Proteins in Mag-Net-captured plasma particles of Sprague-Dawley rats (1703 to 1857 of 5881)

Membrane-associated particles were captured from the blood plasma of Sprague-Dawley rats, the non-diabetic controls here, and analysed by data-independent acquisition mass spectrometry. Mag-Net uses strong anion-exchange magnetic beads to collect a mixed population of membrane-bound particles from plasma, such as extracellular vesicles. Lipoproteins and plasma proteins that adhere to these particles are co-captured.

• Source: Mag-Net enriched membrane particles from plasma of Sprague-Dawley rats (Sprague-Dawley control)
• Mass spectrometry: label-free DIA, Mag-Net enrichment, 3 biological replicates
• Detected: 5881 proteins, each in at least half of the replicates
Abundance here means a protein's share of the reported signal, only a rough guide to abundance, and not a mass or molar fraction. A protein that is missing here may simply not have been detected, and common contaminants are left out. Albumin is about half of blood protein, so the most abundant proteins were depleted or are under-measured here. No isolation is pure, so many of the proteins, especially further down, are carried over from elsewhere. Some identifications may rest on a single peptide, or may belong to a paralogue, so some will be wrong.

Rank	Gene	Accession	Share (ppm)
1703	ENSRNOG00000063171	A0A8I6AJQ0	32
1704	Arhgef1	Q9Z1I6	32
1705	Mtmr12	Q5FVM6	32
1706	Kcnk6	G3V8R8	32
1707	Septin4	A0A096MJN4	32
1708	Dynlt1	Q9Z336	32
1709	Pcyt2	O88637	32
1710	Kdr	O08775	31
1711	LOC100365438	A0A8I5ZJM6	31
1712	Cblb	Q8K4S7	31
1713	Rabgap1l	A0A8I6G9C0	31
1714	Rtca	Q68FS8	31
1715	Reps1	A0A8I6GJC5	31
1716	ENSRNOG00000067007	A0A8I6A3Q1	31
1717	Asap2	A0A8I5ZRL8	31
1718	Fam91a1	B2RYP3	31
1719	Eif2b3	P70541	31
1720	Pcmt1	P22062	31
1721	Fcn1	Q9WTS8	31
1722	Tram1	Q5XI41	31
1723	Sav1	A4V8B4	31
1724	Slc4a1	P23562	31
1725	Kif13b	A0A0G2K8Z9	31
1726	Cmtm6	Q7TNZ9	31
1727	Agrn	P25304	31
1728	Vac14	Q80W92	31
1729	Ubr1	A0A8I5ZZN6	31
1730	Atg7	Q641Y5	31
1731	Cog7	Q3T1G7	31
1732	Prpsap2	O08618	31
1733	Cltb	P08082	31
1734	Faf1	Q924K2	31
1735	Npepps	F1M9V7	31
1736	Ptpra	Q03348	31
1737	Aldh16a1	Q3T1L0	31
1738	Atp6v0d1	F7FFW7	31
1739	Rabggta	Q08602	31
1740	Selenof	Q923V8	31
1741	Vps53	D3ZPE5	31
1742	Phkb	A0A8J8YFM3	31
1743	ENSRNOG00000068381	A0A8I6A7L1	31
1744	Nomo1	A0A8I5ZY21	31
1745	Morc4	A0A096MK24	31
1746	Notch1	Q07008	31
1747	P81828	P81828	30
1748	Napepld	Q769K2	30
1749	Bsdc1	A0A8I6AS17	30
1750	Oga	Q8VIJ5	30
1751	Rpl35a	P04646	30
1752	Idh3B	Q68FX0	30
1753	Arl8a	D3ZPP2	30
1754	Igf2r	G3V824	30
1755	Wnk1	Q9JIH7	30
1756	Washc5	A0A8I6AFP0	30
1757	Ankrd13a	A0A8I5ZL63	30
1758	Naxe	B0BNM1	30
1759	Ndufa10	Q561S0	30
1760	Rdh11	Q6TUD3	30
1761	Ceacam1	P16573	30
1762	Uba7	A0A0G2K735	30
1763	Apool	A0A8J8YNE4	30
1764	Svil	A0A8I6GFU3	30
1765	Cab39l	Q5XIJ7	30
1766	Afdn	O35889	30
1767	Caprin1	Q5M9G3	30
1768	Fam162a	Q4QQV3	30
1769	Lmna	P48679	30
1770	Eml2	Q6P6T4	30
1771	Eif1a	Q6VV72	30
1772	Mpo	A0A0G2K1A2	30
1773	Susd3	D3Z8I2	30
1774	Pdp1	O88483	30
1775	Cers2	G3V8V4	30
1776	Usp24	F1LSM0	30
1777	Prdx6	O35244	30
1778	Rexo2	Q5U1X1	30
1779	Bcl2l13	A0A8I6ABQ2	30
1780	ENSRNOG00000071152	A0A8I6A8M8	30
1781	Pbdc1	A0A8I6GM43	30
1782	Prps2	P09330	30
1783	Ube2h	M0R4P9	30
1784	Srd5a3	Q5RJM1	30
1785	Lpin2	D3ZYB4	30
1786	Qars1	Q66H61	30
1787	Gsk3b	P18266	30
1788	Sh2d1b2	A0A8I6ALR3	30
1789	Olfml1	Q66H86	30
1790	Ak3	P29411	30
1791	Trappc8	F1M9W9	30
1792	Hpcal1	P62749	30
1793	Rpl14	Q63507	30
1794	Fgl1	Q5M8C6	30
1795	Gbf1	F1M8X9	30
1796	Tmem167a	D3ZKR8	30
1797	Golim4	Q5BJK8	29
1798	Mpc1	P63031	29
1799	ENSRNOG00000067504	A0A8I6G2R9	29
1800	Pecam1	Q3SWT0	29
1801	ENSRNOG00000065191	A0A8I5ZYE2	29
1802	Cpt2	P18886	29
1803	Cpne3	D3ZLA3	29
1804	Ric8a	Q80ZG1	29
1805	Ube3a	F1M7B8	29
1806	Acot9	F7ETS0	29
1807	Relch	A0A8I5ZRA1	29
1808	Plod3	Q5U367	29
1809	Dag1	F1M8K0	29
1810	Sned1	Q5ZQU0	29
1811	Lpp	Q5XI07	29
1812	AABR07060980.1	A0A0G2K1F0	29
1813	Scyl3	D3ZK09	29
1814	Lrrc8d	Q5U308	29
1815	Pfdn2	B0BN18	29
1816	Maged2	Q3B7U1	29
1817	Mindy2	D3ZWA1	29
1818	Bicd2	Q496Z1	29
1819	Rpl18	P12001	29
1820	Ppp4c	Q5BJ92	29
1821	Emc1	A0A8I5ZYA8	29
1822	Triobp	A0A0G2K1P8	29
1823	Hdac6	D3ZVD8	29
1824	Cops7a	A0A8I5ZU93	29
1825	Baz1a	F1M4U9	29
1826	Ndufb10	D4A0T0	29
1827	Slc27a4	G3V7V3	29
1828	Cpq	Q6IRK9	29
1829	Rps17	P04644	29
1830	Micu1	Q6P6Q9	29
1831	Degs1	Q5XIF5	29
1832	Hectd3	F1LVZ9	28
1833	Emc7	D3ZQL1	28
1834	Zdhhc5	Q2THW7	28
1835	Limd1	B5DEH0	28
1836	Glg1	Q62638	28
1837	Ciao2a	Q5RJS3	28
1838	Elmo1	D3ZY46	28
1839	Mdh1	O88989	28
1840	Tmc8	A0A8I6ACB7	28
1841	Trip11	D4ABD7	28
1842	Atp5mc1/Atp5mc2/Atp5mc3	Q06645	28
1843	Eml3	D4A4R1	28
1844	Rab38	Q63483	28
1845	Gmfg	Q80T18	28
1846	Hibadh	P29266	28
1847	Dennd2c	D3ZX30	28
1848	App	P08592	28
1849	Pfkl	P30835	28
1850	Hpn	Q05511	28
1851	Rraga	Q63486	28
1852	Lrrc47	F1LT49	28
1853	Gng12	G3V6P8	28
1854	Cog1	A0A8I6AFV4	28
1855	Erp29	P52555	28
1856	Atp6v1b2	P62815	28
1857	Aebp1	A2RUV9	28